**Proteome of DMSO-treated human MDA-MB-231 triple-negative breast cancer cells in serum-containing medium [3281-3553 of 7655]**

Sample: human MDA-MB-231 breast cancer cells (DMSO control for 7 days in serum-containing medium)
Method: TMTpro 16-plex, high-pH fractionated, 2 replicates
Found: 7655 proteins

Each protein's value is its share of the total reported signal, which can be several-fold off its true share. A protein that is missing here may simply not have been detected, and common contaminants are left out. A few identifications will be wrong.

Mitochondrial intermediate peptidase (MIPEP): 64 ppm; Chloride intracellular channel protein 6 (CLIC6): 64 ppm; Tropomyosin alpha-1 chain (TPM1): 64 ppm; Mitochondrial import inner membrane translocase subunit Tim8 B (TIMM8B): 64 ppm; Protein S100-A2 (S100A2): 64 ppm; Trafficking protein particle complex subunit 6B (TRAPPC6B): 64 ppm; F-box only protein 28 (FBXO28): 64 ppm; Hepatoma-derived growth factor-related protein 3 (HDGFL3): 64 ppm; Translational activator of cytochrome c oxidase 1 (TACO1): 64 ppm; Tetratricopeptide repeat protein 38 (TTC38): 64 ppm; Ras-related protein R-Ras2 (RRAS2): 64 ppm; Transmembrane protein 245 (TMEM245): 64 ppm; Nischarin (NISCH): 64 ppm; Gasdermin-D (GSDMD): 64 ppm; Ribosomal oxygenase 1 (RIOX1): 64 ppm; Gamma-aminobutyric acid receptor-associated protein-like 2 (GABARAPL2): 64 ppm; Ankyrin repeat and MYND domain-containing protein 2 (ANKMY2): 64 ppm; Pseudouridylate synthase 1 homolog (PUS1): 64 ppm; Bifunctional methylenetetrahydrofolate dehydrogenase/cyclohydrolase, mitochondrial (MTHFD2): 63 ppm; Vesicle-associated membrane protein 8 (VAMP8): 63 ppm; Small ubiquitin-related modifier 4 (SUMO4): 63 ppm; Peptidyl-prolyl cis-trans isomerase FKBP1A (FKBP1A): 63 ppm; Protein cholesin (CHLSN): 63 ppm.
GTPase Era, mitochondrial (ERAL1): 63 ppm; BTB/POZ domain-containing adapter for CUL3-mediated RhoA degradation protein 3 (KCTD10): 63 ppm; 3-hydroxyisobutyrate dehydrogenase, mitochondrial (HIBADH): 63 ppm; Tetratricopeptide repeat protein 13 (TTC13): 63 ppm; RNA-binding protein 3 (RBM3): 63 ppm; BAG family molecular chaperone regulator 5 (BAG5): 63 ppm; PH and SEC7 domain-containing protein 3 (PSD3): 63 ppm; Trafficking protein particle complex subunit 12 (TRAPPC12): 63 ppm; Ubiquitin-conjugating enzyme E2 variant 2 (UBE2V2): 63 ppm; Lysophosphatidylcholine acyltransferase 1 (LPCAT1): 63 ppm; Chromatin assembly factor 1 subunit A (CHAF1A): 63 ppm; Inositol 1,4,5-trisphosphate-gated calcium channel ITPR2 (ITPR2): 63 ppm; Beta-glucuronidase (GUSB): 63 ppm; Peptide-N(4)-(N-acetyl-beta-glucosaminyl)asparagine amidase (NGLY1): 63 ppm; Protein dpy-30 homolog (DPY30): 63 ppm; Peroxiredoxin-4 (PRDX4): 63 ppm; Protein RER1 (RER1): 63 ppm; GH3 domain-containing protein (GHDC): 63 ppm; Armadillo repeat-containing X-linked protein 3 (ARMCX3): 63 ppm; MAP kinase-activated protein kinase 2 (MAPKAPK2): 63 ppm; Zinc finger protein 346 (ZNF346): 63 ppm; Mitochondrial import inner membrane translocase subunit Tim21 (TIMM21): 63 ppm; Oxysterol-binding protein-related protein 9 (OSBPL9): 63 ppm.
Anthrax toxin receptor 2 (ANTXR2): 63 ppm; Multiple inositol polyphosphate phosphatase 1 (MINPP1): 63 ppm; Importin subunit alpha-3 (KPNA4): 63 ppm; Receptor-type tyrosine-protein phosphatase F (PTPRF): 63 ppm; Bridge-like lipid transfer protein family member 3B (BLTP3B): 63 ppm; Endothelial cell-selective adhesion molecule (ESAM): 63 ppm; Programmed cell death protein 2-like (PDCD2L): 63 ppm; Phosphatidylinositol 5-phosphate 4-kinase type-2 alpha (PIP4K2A): 63 ppm; Homer protein homolog 3 (HOMER3): 62 ppm; Coiled-coil domain-containing protein 22 (CCDC22): 62 ppm; FAD synthase (FLAD1): 62 ppm; TELO2-interacting protein 1 homolog (TTI1): 62 ppm; KH homology domain-containing protein 4 (KHDC4): 62 ppm; GDH/6PGL endoplasmic bifunctional protein (H6PD): 62 ppm; Coiled-coil domain-containing protein 137 (CCDC137): 62 ppm; Beta-1-syntrophin (SNTB1): 62 ppm; Chromosome transmission fidelity protein 18 homolog (CHTF18): 62 ppm; Kinesin-like protein KIF1C (KIF1C): 62 ppm; Choline transporter-like protein 2 (SLC44A2): 62 ppm; Syndetin (VPS50): 62 ppm; NK-tumor recognition protein (NKTR): 62 ppm; Lysophosphatidylcholine acyltransferase 2 (LPCAT2): 62 ppm; Integrin beta-5 (ITGB5): 62 ppm.
Ran-binding protein 9 (RANBP9): 62 ppm; Pericentrin (PCNT): 62 ppm; Phosphorylase b kinase regulatory subunit beta (PHKB): 62 ppm; Protein max (MAX): 62 ppm; BolA-like protein 2 (BOLA2): 62 ppm; NADH dehydrogenase [ubiquinone] 1 alpha subcomplex subunit 2 (NDUFA2): 62 ppm; Vitamin K-dependent gamma-carboxylase (GGCX): 62 ppm; Transmembrane emp24 domain-containing protein 9 (TMED9): 62 ppm; Protein NipSnap homolog 3A (NIPSNAP3A): 62 ppm; Histone H2A type 2-B (H2AC21): 62 ppm; Ubiquitin-conjugating enzyme E2 L3 (UBE2L3): 62 ppm; Solute carrier family 12 member 4 (SLC12A4): 62 ppm; BTB/POZ domain-containing protein KCTD3 (KCTD3): 62 ppm; RNA-binding protein with serine-rich domain 1 (RNPS1): 62 ppm; Ubiquitin carboxyl-terminal hydrolase 32 (USP32): 62 ppm; Ubiquitin-conjugating enzyme E2 Z (UBE2Z): 62 ppm; Cyclin-G-associated kinase (GAK): 62 ppm; Inhibitor of nuclear factor kappa-B kinase subunit beta (IKBKB): 62 ppm; Serine incorporator 3 (SERINC3): 62 ppm; Membrane cofactor protein (CD46): 62 ppm; Agrin (AGRN): 62 ppm; NADP-dependent malic enzyme, mitochondrial (ME3): 62 ppm; Histone-lysine N-methyltransferase SMYD3 (SMYD3): 62 ppm.
Muscleblind-like protein 1 (MBNL1): 61 ppm; UAP56-interacting factor (FYTTD1): 61 ppm; RNA 3'-terminal phosphate cyclase-like protein (RCL1): 61 ppm; Oxidized purine nucleoside triphosphate hydrolase (NUDT1): 61 ppm; ARF GTPase-activating protein GIT1 (GIT1): 61 ppm; Cyclin-dependent kinase 2 (CDK2): 61 ppm; Activating signal cointegrator 1 complex subunit 2 (ASCC2): 61 ppm; YTH domain-containing family protein 3 (YTHDF3): 61 ppm; Vascular endothelial zinc finger 1 (VEZF1): 61 ppm; Methyl-CpG-binding domain protein 2 (MBD2): 61 ppm; Enoyl-CoA delta isomerase 1, mitochondrial (ECI1): 61 ppm; Selenocysteine lyase (SCLY): 61 ppm; Centrosomal protein of 85 kDa (CEP85): 61 ppm; DNA-directed RNA polymerase II subunit RPB3 (POLR2C): 61 ppm; Mothers against decapentaplegic homolog 3 (SMAD3): 61 ppm; Protein LSM14 homolog A (LSM14A): 61 ppm; Chloride channel CLIC-like protein 1 (CLCC1): 61 ppm; Transforming acidic coiled-coil-containing protein 2 (TACC2): 61 ppm; Uridine-cytidine kinase-like 1 (UCKL1): 61 ppm; Tumor necrosis factor alpha-induced protein 8 (TNFAIP8): 61 ppm; Follistatin-related protein 1 (FSTL1): 61 ppm; Serine incorporator 1 (SERINC1): 61 ppm; Torsin-4A (TOR4A): 61 ppm.
Hsc70-interacting protein (ST13): 60 ppm; Gamma-glutamyl hydrolase (GGH): 60 ppm; Armadillo repeat-containing protein 8 (ARMC8): 60 ppm; Protein phosphatase 1 regulatory subunit 12C (PPP1R12C): 60 ppm; Vacuolar protein sorting-associated protein 37B (VPS37B): 60 ppm; STE20/SPS1-related proline-alanine-rich protein kinase (STK39): 60 ppm; Leucine-rich repeat protein SHOC-2 (SHOC2): 60 ppm; Rab11 family-interacting protein 1 (RAB11FIP1): 60 ppm; Zinc finger protein 217 (ZNF217): 60 ppm; Claspin (CLSPN): 60 ppm; Ubiquitin carboxyl-terminal hydrolase 1 (USP1): 60 ppm; Ubiquitin carboxyl-terminal hydrolase 22 (USP22): 60 ppm; Pyrroline-5-carboxylate reductase 1, mitochondrial (PYCR1): 60 ppm; Uridine phosphorylase 1 (UPP1): 60 ppm; E3 ubiquitin-protein ligase RNF14 (RNF14): 60 ppm; Serine/threonine-protein phosphatase 2A 56 kDa regulatory subunit gamma isoform (PPP2R5C): 60 ppm; Complex I intermediate-associated protein 30, mitochondrial (NDUFAF1): 60 ppm; Nuclear nucleic acid-binding protein C1D (C1D): 60 ppm; Large ribosomal subunit protein mL38 (MRPL38): 60 ppm; Ribosomal RNA processing protein 36 homolog (RRP36): 60 ppm; Large ribosomal subunit protein eL39 (RPL39): 60 ppm; Transducin beta-like protein 2 (TBL2): 60 ppm; Adenylate kinase 4, mitochondrial (AK4): 60 ppm.
Non-structural maintenance of chromosomes element 4 homolog A (NSMCE4A): 60 ppm; Amine oxidase [flavin-containing] A (MAOA): 60 ppm; Sorting nexin-12 (SNX12): 60 ppm; Uncharacterized protein FLJ45252 (Q6ZSR9): 60 ppm; Charged multivesicular body protein 5 (CHMP5): 60 ppm; ADP-ribose glycohydrolase OARD1 (OARD1): 60 ppm; Protein cereblon (CRBN): 60 ppm; Dual specificity mitogen-activated protein kinase kinase 3 (MAP2K3): 59 ppm; WD repeat-containing protein 41 (WDR41): 59 ppm; Copper chaperone for superoxide dismutase (CCS): 59 ppm; RAB7A-interacting MON1-CCZ1 complex subunit 1 (RIMOC1): 59 ppm; Sickle tail protein homolog (KIAA1217): 59 ppm; Histone PARylation factor 1 (HPF1): 59 ppm; Bis(5'-adenosyl)-triphosphatase (FHIT): 59 ppm; DNA-directed RNA polymerase II subunit RPB4 (POLR2D): 59 ppm; BRISC and BRCA1-A complex member 2 (BABAM2): 59 ppm; Serine/Arginine-related protein 53 (RSRC1): 59 ppm; Protein odr-4 homolog (ODR4): 59 ppm; Putative divalent cation/proton antiporter TMEM165 (TMEM165): 59 ppm; Transmembrane protein 126A (TMEM126A): 59 ppm; Trafficking protein particle complex subunit 13 (TRAPPC13): 59 ppm; General transcription factor IIH subunit 2 (GTF2H2): 59 ppm; Mitochondrial peptide methionine sulfoxide reductase (MSRA): 59 ppm.
Ubiquitin-like modifier-activating enzyme ATG7 (ATG7): 59 ppm; Zinc finger ZZ-type and EF-hand domain-containing protein 1 (ZZEF1): 59 ppm; GPALPP motifs-containing protein 1 (GPALPP1): 59 ppm; General transcription factor IIH subunit 1 (GTF2H1): 59 ppm; Sphingomyelin phosphodiesterase 4 (SMPD4): 59 ppm; Metallothionein-2 (MT2A): 59 ppm; Major centromere autoantigen B (CENPB): 59 ppm; Dedicator of cytokinesis protein 6 (DOCK6): 59 ppm; RNA polymerase II subunit A C-terminal domain phosphatase (CTDP1): 59 ppm; TNFAIP3-interacting protein 1 (TNIP1): 59 ppm; NOP protein chaperone 1 (NOPCHAP1): 59 ppm; tRNA-dihydrouridine(47) synthase [NAD(P)(+)]-like (DUS3L): 59 ppm; Ras-related protein Rab-23 (RAB23): 59 ppm; E3 ubiquitin-protein ligase NEDD4 (NEDD4): 59 ppm; Integrator complex subunit 4 (INTS4): 59 ppm; Splicing factor Cactin (CACTIN): 59 ppm; Coiled-coil-helix-coiled-coil-helix domain-containing protein 2 (CHCHD2): 59 ppm; Ribosomal protein uL30-like (RPL7L1): 59 ppm; High affinity cationic amino acid transporter 1 (SLC7A1): 58 ppm; GMP reductase 2 (GMPR2): 58 ppm; Nuclear envelope pore membrane protein POM 121C (POM121C): 58 ppm; cAMP-dependent protein kinase catalytic subunit beta (PRKACB): 58 ppm; Protein NDRG1 (NDRG1): 58 ppm.
RAC-beta serine/threonine-protein kinase (AKT2): 58 ppm; Conserved oligomeric Golgi complex subunit 8 (COG8): 58 ppm; Fructose-2,6-bisphosphatase TIGAR (TIGAR): 58 ppm; Origin recognition complex subunit 4 (ORC4): 58 ppm; Plasma alpha-L-fucosidase (FUCA2): 58 ppm; Retinoic acid-induced protein 1 (RAI1): 58 ppm; Elongator complex protein 6 (ELP6): 58 ppm; Probable helicase senataxin (SETX): 58 ppm; Sortilin (SORT1): 58 ppm; Zinc finger and BTB domain-containing protein 11 (ZBTB11): 58 ppm; Ester hydrolase C11orf54 (C11orf54): 58 ppm; Protein PAXX (PAXX): 58 ppm; Poly(ADP-ribose) glycohydrolase (PARG): 58 ppm; Transcription factor JunB (JUNB): 58 ppm; Ras-related GTP-binding protein C (RRAGC): 58 ppm; Phosphoserine phosphatase (PSPH): 58 ppm; NAD-dependent protein deacetylase sirtuin-1 (SIRT1): 58 ppm; Cilia- and flagella-associated protein 298 (CFAP298): 58 ppm; Protein phosphatase inhibitor 2 (PPP1R2): 58 ppm; Dynein light chain 1, cytoplasmic (DYNLL1): 58 ppm; Arf-GAP with Rho-GAP domain, ANK repeat and PH domain-containing protein 3 (ARAP3): 58 ppm; Sarcolemmal membrane-associated protein (SLMAP): 58 ppm; F-actin-capping protein subunit alpha-2 (CAPZA2): 58 ppm.
Ubiquitin-conjugating enzyme E2 variant 1 (UBE2V1): 58 ppm; Spastin (SPAST): 58 ppm; DDRGK domain-containing protein 1 (DDRGK1): 58 ppm; Smad nuclear-interacting protein 1 (SNIP1): 58 ppm; Nuclear receptor-binding factor 2 (NRBF2): 58 ppm; Lysosomal alpha-glucosidase (GAA): 58 ppm; Serine hydrolase RBBP9 (RBBP9): 58 ppm; YTH domain-containing family protein 1 (YTHDF1): 57 ppm; Hydroxymethylglutaryl-CoA lyase, mitochondrial (HMGCL): 57 ppm; Anion exchange protein 2 (SLC4A2): 57 ppm; Large ribosomal subunit protein mL64 (GADD45GIP1): 57 ppm; 18S rRNA (guanine-N(7))-methyltransferase (BUD23): 57 ppm; Autophagy-related protein 16-1 (ATG16L1): 57 ppm; WD repeat-containing protein 62 (WDR62): 57 ppm; Lysosomal acid phosphatase (ACP2): 57 ppm; COUP transcription factor 2 (NR2F2): 57 ppm; [F-actin]-monooxygenase MICAL3 (MICAL3): 57 ppm; Formin-binding protein 1-like (FNBP1L): 57 ppm; Protein ecdysoneless homolog (ECD): 57 ppm; Kinesin-like protein KIF22 (KIF22): 57 ppm; Histone chaperone ASF1A (ASF1A): 57 ppm; 2-iminobutanoate/2-iminopropanoate deaminase (RIDA): 57 ppm; Histamine N-methyltransferase (HNMT): 57 ppm.
Protein misato homolog 1 (MSTO1): 57 ppm; E3 ubiquitin-protein ligase HECTD3 (HECTD3): 57 ppm; Golgi SNAP receptor complex member 1 (GOSR1): 57 ppm; Metastasis-associated protein MTA3 (MTA3): 57 ppm; Maestro heat-like repeat-containing protein family member 1 (MROH1): 57 ppm; Sperm protein associated with the nucleus on the X chromosome B1 (SPANXB1): 57 ppm; Bromodomain-containing protein 2 (BRD2): 57 ppm; Cystatin-B (CSTB): 57 ppm; Acyl-coenzyme A thioesterase MBLAC2 (MBLAC2): 57 ppm; Immunoglobulin-binding protein 1 (IGBP1): 57 ppm; PWWP domain-containing protein 2A (PWWP2A): 57 ppm; Ufm1-specific protease 2 (UFSP2): 57 ppm; ATP-binding cassette sub-family B member 10, mitochondrial (ABCB10): 57 ppm; Disks large-associated protein 4 (DLGAP4): 57 ppm; ATPase family gene 2 protein homolog B (AFG2B): 57 ppm; F-box only protein 7 (FBXO7): 57 ppm; Caspase-3 (CASP3): 57 ppm; Tight junction-associated protein 1 (TJAP1): 56 ppm; Nonsense-mediated mRNA decay factor SMG7 (SMG7): 56 ppm; Fos-related antigen 1 (FOSL1): 56 ppm; Regulator of microtubule dynamics protein 3 (RMDN3): 56 ppm; Probable bifunctional dTTP/UTP pyrophosphatase/methyltransferase protein (ASMTL): 56 ppm; Ubiquitin carboxyl-terminal hydrolase 4 (USP4): 56 ppm.
Exportin-6 (XPO6): 56 ppm; ADP/ATP translocase 3 (SLC25A6): 56 ppm; BRISC complex subunit Abraxas 2 (ABRAXAS2): 56 ppm; Metalloreductase STEAP3 (STEAP3): 56 ppm; Outer kinetochore KNL1 complex subunit ZWINT (ZWINT): 56 ppm; General transcription factor 3C polypeptide 1 (GTF3C1): 56 ppm; Oxidation resistance protein 1 (OXR1): 56 ppm; Polypyrimidine tract-binding protein 3 (PTBP3): 56 ppm; Pre-mRNA-splicing factor SYF2 (SYF2): 56 ppm; Nuclear factor 1 C-type (NFIC): 56 ppm; Dedicator of cytokinesis protein 4 (DOCK4): 56 ppm; Cilia- and flagella-associated protein 20 (CFAP20): 56 ppm; Cyclin-K (CCNK): 56 ppm; Mitotic checkpoint serine/threonine-protein kinase BUB1 (BUB1): 56 ppm; E3 ubiquitin-protein ligase SMURF2 (SMURF2): 56 ppm; Glutamyl-tRNA(Gln) amidotransferase subunit B, mitochondrial (GATB): 56 ppm; Coiled-coil domain-containing protein 93 (CCDC93): 56 ppm; Unconventional myosin-X (MYO10): 56 ppm; Aldehyde dehydrogenase family 3 member A2 (ALDH3A2): 56 ppm; Ubiquilin-2 (UBQLN2): 56 ppm.